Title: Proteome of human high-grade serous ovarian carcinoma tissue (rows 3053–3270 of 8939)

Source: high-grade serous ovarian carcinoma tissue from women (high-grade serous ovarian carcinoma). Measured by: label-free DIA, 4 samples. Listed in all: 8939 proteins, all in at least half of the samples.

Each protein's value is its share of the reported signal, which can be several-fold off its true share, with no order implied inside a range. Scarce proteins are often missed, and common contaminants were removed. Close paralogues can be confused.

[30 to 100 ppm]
AACS (Acetoacetyl-CoA synthetase) [Q86V21]; AAMP (Angio-associated migratory cell protein) [Q13685]; AASDHPPT (L-aminoadipate-semialdehyde dehydrogenase-phosphopantetheinyl transferase) [Q9NRN7]; ABCD3 (ATP-binding cassette sub-family D member 3) [P28288]; ABI2 (Abl interactor 2) [Q9NYB9]; ABLIM1 (Actin-binding LIM protein 1) [O14639]; ADNP (Activity-dependent neuroprotector homeobox protein) [Q9H2P0]; ADO (2-aminoethanethiol dioxygenase) [Q96SZ5]; AIG1 (Androgen-induced gene 1 protein) [Q9NVV5].
AKT1 (RAC-alpha serine/threonine-protein kinase) [P31749]; ALCAM (CD166 antigen) [Q13740]; ALG5 (Dolichyl-phosphate beta-glucosyltransferase) [Q9Y673]; ALG8 (Dolichyl pyrophosphate Glc1Man9GlcNAc2 alpha-1,3-glucosyltransferase) [Q9BVK2]; AMT (Aminomethyltransferase, mitochondrial) [P48728]; ARMC1 (Armadillo repeat-containing protein 1) [Q9NVT9]; ASH2L (Set1/Ash2 histone methyltransferase complex subunit ASH2) [Q9UBL3]; BCAS2 (Pre-mRNA-splicing factor SPF27) [O75934]; BCL2L1 (Bcl-2-like protein 1) [Q07817].
BEND7 (BEN domain-containing protein 7) [Q8N7W2]; BRCC3 (Lys-63-specific deubiquitinase BRCC36) [P46736]; C1orf198 (Uncharacterized protein C1orf198) [Q9H425]; C8G (Complement component C8 gamma chain) [P07360]; CA3 (Carbonic anhydrase 3) [P07451]; CARM1 (Histone-arginine methyltransferase CARM1) [Q86X55]; CASK (Peripheral plasma membrane protein CASK) [O14936]; CASP6 (Caspase-6) [P55212]; CDC73 (Parafibromin) [Q6P1J9].
CDK11B (Cyclin-dependent kinase 11B) [P21127]; CERS2 (Ceramide synthase 2) [Q96G23]; CHL1 (Neural cell adhesion molecule L1-like protein) [O00533]; CHMP1A (Charged multivesicular body protein 1a) [Q9HD42]; CHRAC1 (Chromatin accessibility complex protein 1) [Q9NRG0]; CLSTN1 (Calsyntenin-1) [O94985]; CMC4 (Cx9C motif-containing protein 4) [P56277]; COG5 (Conserved oligomeric Golgi complex subunit 5) [Q9UP83]; COMMD2 (COMM domain-containing protein 2) [Q86X83].
CORO7 (Coronin-7) [P57737]; CRAT (Carnitine O-acetyltransferase) [P43155]; CREB1 (Cyclic AMP-responsive element-binding protein 1) [P16220]; CRYL1 (Lambda-crystallin homolog) [Q9Y2S2]; CTSS (Cathepsin S) [P25774]; DAPL1 (Death-associated protein-like 1) [A0PJW8]; DENND4C (DENN domain-containing protein 4C) [Q5VZ89]; DES (Desmin) [P17661]; DHX38 (Pre-mRNA-splicing factor ATP-dependent RNA helicase PRP16) [Q92620].
DUSP3 (Dual specificity protein phosphatase 3) [P51452]; ECHDC1 (Ethylmalonyl-CoA decarboxylase) [Q9NTX5]; ELMO1 (Engulfment and cell motility protein 1) [Q92556]; ELMOD2 (ELMO domain-containing protein 2) [Q8IZ81]; ELP1 (Elongator complex protein 1) [O95163]; ELP3 (Elongator complex protein 3) [Q9H9T3]; EMC7 (Endoplasmic reticulum membrane protein complex subunit 7) [Q9NPA0]; FAM111B (Serine protease FAM111B) [Q6SJ93]; FAM114A2 (Protein FAM114A2) [Q9NRY5].
FAM3B (Protein FAM3B) [P58499]; FAM98A (Protein FAM98A) [Q8NCA5]; FILIP1 (Filamin-A-interacting protein 1) [Q7Z7B0]; FOXK1 (Forkhead box protein K1) [P85037]; FTSJ3 (pre-rRNA 2'-O-ribose RNA methyltransferase FTSJ3) [Q8IY81]; FUT8 (Alpha-(1,6)-fucosyltransferase) [Q9BYC5]; GALNT1 (Polypeptide N-acetylgalactosaminyltransferase 1) [Q10472]; GALNT7 (N-acetylgalactosaminyltransferase 7) [Q86SF2]; GBF1 (Golgi-specific brefeldin A-resistance guanine nucleotide exchange factor 1) [Q92538].
GEMIN2 (Gem-associated protein 2) [O14893]; GEMIN5 (Gem-associated protein 5) [Q8TEQ6]; GRID1 (Glutamate receptor ionotropic, delta-1) [Q9ULK0]; GRK2 (Beta-adrenergic receptor kinase 1) [P25098]; HERC4 (Probable E3 ubiquitin-protein ligase HERC4) [Q5GLZ8]; HERC5 (E3 ISG15--protein ligase HERC5) [Q9UII4]; HIKESHI (Protein Hikeshi) [Q53FT3]; HLA-DMA (HLA class II histocompatibility antigen, DM alpha chain) [P28067]; HLA-DMB (HLA class II histocompatibility antigen, DM beta chain) [P28068].
HLA-E (HLA class I histocompatibility antigen, alpha chain E) [P13747]; HMBS (Porphobilinogen deaminase) [P08397]; HMG20A (High mobility group protein 20A) [Q9NP66]; HPR (Haptoglobin-related protein) [P00739]; HS1BP3 (HCLS1-binding protein 3) [Q53T59]; IBA57 (Iron-sulfur cluster assembly factor IBA57, mitochondrial) [Q5T440]; IFIT2 (Interferon-induced protein with tetratricopeptide repeats 2) [P09913]; IK (Protein Red) [Q13123]; ILKAP (Integrin-linked kinase-associated serine/threonine phosphatase 2C) [Q9H0C8].
INF2 (Inverted formin-2) [Q27J81]; INPPL1 (Phosphatidylinositol 3,4,5-trisphosphate 5-phosphatase 2) [O15357]; ISCA2 (Iron-sulfur cluster assembly 2 homolog, mitochondrial) [Q86U28]; ITGB4 (Integrin beta-4) [P16144]; ITPK1 (Inositol-tetrakisphosphate 1-kinase) [Q13572]; IWS1 (Protein IWS1 homolog) [Q96ST2]; KDM1A (Lysine-specific histone demethylase 1A) [O60341]; KPNA3 (Importin subunit alpha-4) [O00505]; LANCL2 (LanC-like protein 2) [Q9NS86].
LMF2 (Lipase maturation factor 2) [Q9BU23]; LTC4S (Leukotriene C4 synthase) [Q16873]; MAN2C1 (Alpha-mannosidase 2C1) [Q9NTJ4]; MANBA (Beta-mannosidase) [O00462]; MAP1LC3A (Microtubule-associated protein 1 light chain 3 alpha) [Q9H492]; MARK2 (Serine/threonine-protein kinase MARK2) [Q7KZI7]; METTL3 (N(6)-adenosine-methyltransferase catalytic subunit METTL3) [Q86U44]; MGAT2 (Alpha-1,6-mannosyl-glycoprotein 2-beta-N-acetylglucosaminyltransferase) [Q10469]; MICAL3 ([F-actin]-monooxygenase MICAL3) [Q7RTP6].
MIEN1 (Migration and invasion enhancer 1) [Q9BRT3]; MINPP1 (Multiple inositol polyphosphate phosphatase 1) [Q9UNW1]; MOSPD2 (Motile sperm domain-containing protein 2) [Q8NHP6]; MPC2 (Mitochondrial pyruvate carrier 2) [O95563]; MRPL23 (Large ribosomal subunit protein uL23m) [Q16540]; MRPL44 (Large ribosomal subunit protein mL44) [Q9H9J2]; MRPL53 (Large ribosomal subunit protein mL53) [Q96EL3]; MRPL57 (Large ribosomal subunit protein mL63) [Q9BQC6]; MRPS18B (Small ribosomal subunit protein mS40) [Q9Y676].
MRPS22 (Small ribosomal subunit protein mS22) [P82650]; MRPS26 (Small ribosomal subunit protein mS26) [Q9BYN8]; MRPS27 (Small ribosomal subunit protein mS27) [Q92552]; MRPS7 (Small ribosomal subunit protein uS7m) [Q9Y2R9]; MYO1D (Unconventional myosin-Id) [O94832]; MYO9A (Unconventional myosin-IXa) [B2RTY4]; NADSYN1 (Glutamine-dependent NAD(+) synthetase) [Q6IA69]; NDUFV3 (NADH dehydrogenase [ubiquinone] flavoprotein 3, mitochondrial) [P56181]; NFIB (Nuclear factor 1 B-type) [O00712].
NFKB1 (Nuclear factor NF-kappa-B p105 subunit) [P19838]; NFKB2 (Nuclear factor NF-kappa-B p100 subunit) [Q00653]; NFYB (Nuclear transcription factor Y subunit beta) [P25208]; NIP7 (60S ribosome subunit biogenesis protein NIP7 homolog) [Q9Y221]; NKTR (NK-tumor recognition protein) [P30414]; NLN (Neurolysin, mitochondrial) [Q9BYT8]; NOLC1 (Nucleolar and coiled-body phosphoprotein 1) [Q14978]; NOP9 (Nucleolar protein 9) [Q86U38]; NPHP4 (Nephrocystin-4) [O75161].
NUDT16 (U8 snoRNA-decapping enzyme) [Q96DE0]; OPTN (Optineurin) [Q96CV9]; OSBPL11 (Oxysterol-binding protein-related protein 11) [Q9BXB4]; P0DOX2 (Immunoglobulin alpha-2 heavy chain); PACS1 (Phosphofurin acidic cluster sorting protein 1) [Q6VY07]; PAK1IP1 (p21-activated protein kinase-interacting protein 1) [Q9NWT1]; PALS2 (Protein PALS2) [Q9NZW5]; PAPSS2 (Bifunctional 3'-phosphoadenosine 5'-phosphosulfate synthase 2) [O95340]; PARP16 (Protein mono-ADP-ribosyltransferase PARP16) [Q8N5Y8].
PDCD11 (Protein RRP5 homolog) [Q14690]; PHLDB2 (Pleckstrin homology-like domain family B member 2) [Q86SQ0]; PHYHD1 (Phytanoyl-CoA dioxygenase domain-containing protein 1) [Q5SRE7]; PKN2 (Serine/threonine-protein kinase N2) [Q16513]; PLRG1 (Pleiotropic regulator 1) [O43660]; POLR2A (DNA-directed RNA polymerase II subunit RPB1) [P24928]; PPFIBP1 (Liprin-beta-1) [Q86W92]; PPM1B (Protein phosphatase 1B) [O75688]; PPP6R3 (Serine/threonine-protein phosphatase 6 regulatory subunit 3) [Q5H9R7].
PRKCE (Protein kinase C epsilon type) [Q02156]; PRMT9 (Protein arginine N-methyltransferase 9) [Q6P2P2]; QRICH1 (Transcriptional regulator QRICH1) [Q2TAL8]; QTRT1 (Queuine tRNA-ribosyltransferase catalytic subunit 1) [Q9BXR0]; RAB27A (Ras-related protein Rab-27A) [P51159]; RAB34 (Ras-related protein Rab-34) [Q9BZG1]; RAB8B (Ras-related protein Rab-8B) [Q92930]; RABEP1 (Rab GTPase-binding effector protein 1) [Q15276]; RAP1GDS1 (Rap1 GTPase-GDP dissociation stimulator 1) [P52306].
RBM22 (Pre-mRNA-splicing factor RBM22) [Q9NW64]; RBM28 (RNA-binding protein 28) [Q9NW13]; RBM47 (RNA-binding protein 47) [A0AV96]; RDH13 (Retinol dehydrogenase 13) [Q8NBN7]; RDH14 (Retinol dehydrogenase 14) [Q9HBH5]; RFC2 (Replication factor C subunit 2) [P35250]; RFC3 (Replication factor C subunit 3) [P40938]; RFT1 (Man(5)GlcNAc(2)-PP-dolichol translocation protein RFT1) [Q96AA3]; RFTN1 (Raftlin) [Q14699].
RIMOC1 (RAB7A-interacting MON1-CCZ1 complex subunit 1) [A6NDU8]; RRAGA (Ras-related GTP-binding protein A) [Q7L523]; RRAS2 (Ras-related protein R-Ras2) [P62070]; RRP12 (RRP12-like protein) [Q5JTH9]; SDCBP (Syntenin-1) [O00560]; SEC24A (Protein transport protein Sec24A) [O95486]; SEH1L (Nucleoporin SEH1) [Q96EE3]; SEMA4B (Semaphorin-4B) [Q9NPR2]; SEPHS2 (Selenide, water dikinase 2) [Q99611].
SH3KBP1 (SH3 domain-containing kinase-binding protein 1) [Q96B97]; SHTN1 (Shootin-1) [A0MZ66]; SLC27A3 (Long-chain fatty acid transport protein 3) [Q5K4L6]; SMCHD1 (Structural maintenance of chromosomes flexible hinge domain-containing protein 1) [A6NHR9]; SORBS1 (Sorbin and SH3 domain-containing protein 1) [Q9BX66]; SORL1 (Sortilin-related receptor) [Q92673]; SSRP1 (FACT complex subunit SSRP1) [Q08945]; STARD10 (START domain-containing protein 10) [Q9Y365]; STAT6 (Signal transducer and activator of transcription 6) [P42226].
STING1 (Stimulator of interferon genes protein) [Q86WV6]; STON1 (Stonin-1) [Q9Y6Q2]; STRN (Striatin) [O43815]; STXBP1 (Syntaxin-binding protein 1) [P61764]; SUPT4H1 (Transcription elongation factor SPT4) [P63272]; SYTL1 (Synaptotagmin-like protein 1) [Q8IYJ3]; TANGO2 (Transport and Golgi organization protein 2 homolog) [Q6ICL3]; TBC1D24 (TBC1 domain family member 24) [Q9ULP9]; TESMIN (Tesmin) [Q9Y4I5].
TFIP11 (Tuftelin-interacting protein 11) [Q9UBB9]; TIMM29 (Mitochondrial import inner membrane translocase subunit Tim29) [Q9BSF4]; TLK2 (Serine/threonine-protein kinase tousled-like 2) [Q86UE8]; TMEM11 (Transmembrane protein 11, mitochondrial) [P17152]; TMEM192 (Transmembrane protein 192) [Q8IY95]; TMEM230 (Transmembrane protein 230) [Q96A57]; TMLHE (Trimethyllysine dioxygenase, mitochondrial) [Q9NVH6]; TMX2 (Thioredoxin-related transmembrane protein 2) [Q9Y320]; TOLLIP (Toll-interacting protein) [Q9H0E2].
TONSL (Tonsoku-like protein) [Q96HA7]; TOR1AIP2 (Torsin-1A-interacting protein 2) [Q8NFQ8]; TRIM21 (E3 ubiquitin-protein ligase TRIM21) [P19474]; TRIM5 (Tripartite motif-containing protein 5) [Q9C035]; TRIP11 (Thyroid receptor-interacting protein 11) [Q15643]; UBE2O ((E3-independent) E2 ubiquitin-conjugating enzyme) [Q9C0C9]; UNC119B (Protein unc-119 homolog B) [A6NIH7]; VPS11 (Vacuolar protein sorting-associated protein 11 homolog) [Q9H270]; VPS18 (Vacuolar protein sorting-associated protein 18 homolog) [Q9P253].
VPS33A (Vacuolar protein sorting-associated protein 33A) [Q96AX1]; VPS35L (VPS35 endosomal protein-sorting factor-like) [Q7Z3J2]; VPS4A (Vacuolar protein sorting-associated protein 4A) [Q9UN37]; WASHC2A (WASH complex subunit 2A) [Q641Q2]; WASHC4 (WASH complex subunit 4) [Q2M389]; WASHC5 (WASH complex subunit 5) [Q12768]; WDR81 (WD repeat-containing protein 81) [Q562E7]; XRCC1 (DNA repair protein XRCC1) [P18887]; YARS2 (Tyrosine--tRNA ligase, mitochondrial) [Q9Y2Z4].
YIPF5 (Protein YIPF5) [Q969M3]; YLPM1 (YLP motif-containing protein 1) [P49750].